Title: AAA-type ATPase family protein / ankyrin repeat family protein (At3g24530), Arabidopsis thaliana

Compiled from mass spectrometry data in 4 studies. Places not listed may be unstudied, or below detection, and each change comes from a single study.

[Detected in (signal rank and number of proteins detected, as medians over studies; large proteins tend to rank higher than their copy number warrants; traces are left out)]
  mature pollen — rank 1700 of 3700 (1 study)
  whole plant — rank 6600 of 10000 (1 study)

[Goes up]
  imbibed (48 h) vs after-ripened seeds, monosomal fraction [seeds of Arabidopsis thaliana accession Col-0]: 9.5x (n=3)
  imbibed (48 h) vs freshly harvested seeds, polysomal fraction [seeds of Arabidopsis thaliana accession Col-0]: 6.2x (n=3)
  nitrogen starvation vs control with nitrogen, in atg8 nine-gene mutant [Arabidopsis thaliana plants]: 12x (n=4)